SYNC2 (Asparagine--tRNA ligase, cytoplasmic 2), Arabidopsis thaliana

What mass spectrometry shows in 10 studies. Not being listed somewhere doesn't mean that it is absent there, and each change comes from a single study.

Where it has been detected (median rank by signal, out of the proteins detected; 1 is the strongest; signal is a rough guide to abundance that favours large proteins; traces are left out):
- root  no. 1600 of 5700 (6 studies, 900 to 3100)
- whole plant  no. 4100 of 7500 (2 studies, 2800 to 5300)

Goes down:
- 8-day-old dark-grown seedlings of Arabidopsis thaliana | lon1-1 mutant vs wild type Col-0 | 1.9× (n=3)

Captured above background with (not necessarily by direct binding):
- streptavidin pull-downs of biotinylated proteins from Arabidopsis thaliana seedlings expressing TurboID | ERC1-TurboID pull-down vs TurboID alone | quantified only in ERC1-TurboID (n=3)